== Indolepropionic acid ==

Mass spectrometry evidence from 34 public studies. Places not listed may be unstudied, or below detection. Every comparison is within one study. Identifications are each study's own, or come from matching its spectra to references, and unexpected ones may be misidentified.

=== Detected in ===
• blood plasma (Homo sapiens) — 12 studies
• blood serum (Mus musculus) — 6 studies
• blood serum (Homo sapiens) — 3 studies
• feces (Homo sapiens) — 3 studies
• feces (Mus musculus) — 2 studies
• blood plasma (Mus musculus) — 2 studies
• cecal contents (Mus musculus) — 2 studies
• right ventricle (Rattus norvegicus) — 2 studies
• blood serum (Homo sapiens with Plasmodium falciparum) — 1 study
• liver (Macaca fascicularis) — 1 study
• blood serum (Macaca fascicularis) — 1 study
• hepatic portal vein serum (Macaca fascicularis) — 1 study
• lung (Mus musculus) — 1 study
• cecal contents (Mus musculus with Bacteroides thetaiotaomicron with Collinsella aerofaciens with Eubacterium rectale with Parabacteroides distasonis with Edwardsiella tarda with Clostridium sporogenes) — 1 study
• cecal contents (Mus musculus with Clostridium sporogenes) — 1 study
• feces (Mus musculus with Bacteroides thetaiotaomicron with Collinsella aerofaciens with Eubacterium rectale with Parabacteroides distasonis with Edwardsiella tarda with Clostridium sporogenes) — 1 study
• feces (Mus musculus with Clostridium sporogenes) — 1 study
• blood serum (Mus musculus with Bacteroides thetaiotaomicron with Collinsella aerofaciens with Eubacterium rectale with Parabacteroides distasonis with Edwardsiella tarda with Clostridium sporogenes) — 1 study
• blood serum (Mus musculus with Clostridium sporogenes) — 1 study
• cecal contents (Mus musculus with Bacteroides thetaiotaomicron) — 1 study
• feces (Mus musculus with Bacteroides thetaiotaomicron) — 1 study
• urine (Mus musculus) — 1 study
• urine (Mus musculus with Bacteroides thetaiotaomicron with Collinsella aerofaciens with Eubacterium rectale with Parabacteroides distasonis with Edwardsiella tarda) — 1 study
• urine (Mus musculus with Bacteroides thetaiotaomicron with Collinsella aerofaciens with Eubacterium rectale with Parabacteroides distasonis with Edwardsiella tarda with Clostridium sporogenes) — 1 study
• urine (Mus musculus with Bacteroides thetaiotaomicron) — 1 study
• urine (Mus musculus with Clostridium sporogenes) — 1 study
• blood plasma (Mus musculus with Plasmodium chabaudi) — 1 study
• heart (Mus musculus) — 1 study
• colon mucosa (Mus musculus) — 1 study
• rumen fluid (Ovis aries) — 1 study
• blood plasma (Rattus norvegicus) — 1 study

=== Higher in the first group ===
• Crohn disease vs non-IBD controls — serum of adult people — 3.1× (n=20)
• Crohn disease vs ulcerative colitis — serum of adult people — 5.4× (n=20)
• six-member bacterial community vs germ-free — serum of adult male Swiss Webster mice — 86× (n=5)
• Clostridium sporogenes mono-colonization vs germ-free — serum of adult male Swiss Webster mice — 86× (n=4)
• six-member bacterial community vs germ-free — cecal contents of adult male Swiss Webster mice — 94× (n=9)
• conventional microbiota vs germ-free — cecal contents of adult male Swiss Webster mice — 17× (n=3)
• Clostridium sporogenes mono-colonization vs germ-free — cecal contents of adult male Swiss Webster mice — 14× (n=4)
• six-member bacterial community vs germ-free — feces of adult male Swiss Webster mice — quantified only in 6-member community (n=3)
• conventional microbiota vs germ-free — feces of adult male Swiss Webster mice — 3.9× (n=3)
• Clostridium sporogenes mono-colonization vs germ-free — feces of adult male Swiss Webster mice — 28× (n=4)
• Bacteroides thetaiotaomicron mono-colonization vs germ-free — feces of adult male Swiss Webster mice — 3.3× (n=4)
• SC144 vs vehicle, both in monocrotaline rats — right ventricular free wall of adult male rats — 3× (n=10)

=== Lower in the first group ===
• obesity without neuropathy vs lean controls — blood plasma of obese adults vs blood plasma of lean adults without neuropathy — 4× (n=43)
• obese with neuropathy vs lean controls — blood plasma of obese adults vs blood plasma of lean adults without neuropathy — 3.5× (n=43)
• high-dose glucagon vs placebo, both at 71 h of infusion — blood plasma of healthy adults with overweight or obesity — 1.9× (n=10)
• current smokers vs never smokers — blood plasma of older adults from the COPDGene cohort — 1.9× (n=65)
• former smokers vs never smokers — blood plasma of older adults from the COPDGene cohort — 1.5× (n=65)
• ozone vs air exposure, both on normal drinking water — serum of adult male C57BL/6J mice — 5.2× (n=8)
• antibiotic cocktail vs normal drinking water, both exposed to air — serum of adult male C57BL/6J mice — 69× (n=7)
• Plasmodium falciparum malaria vs before infection — serum of children — 2.9× (n=99)
• 8% hypoxia for 2 days vs normoxia — serum of mice — 2.9× (n=8)
• high-fat high-sugar diet vs chow diet control — peripheral blood serum of aged male cynomolgus macaques — 5.2× (n=3)
• restraint stress (collected 45 min later) vs naive — caecal contents of adult male conventional C57BL/6J mice — 1.9× (n=7)
• restraint stress (collected immediately) vs naive — caecal contents of adult male colonized germ-free C57BL/6J mice — 1.8× (n=7)
• colorectal adenoma vs healthy controls — human feces — 3.1× (n=30)
• ozone vs air, both on control water — lung tissue of adult male C57BL/6J mice — 2.8× (n=8)
• antibiotics vs control water, both in air — lung tissue of adult male C57BL/6J mice — quantified only in water, air (n=7)
• monocrotaline with vehicle vs control — right ventricular free wall of adult male rats — 3.2× (n=10)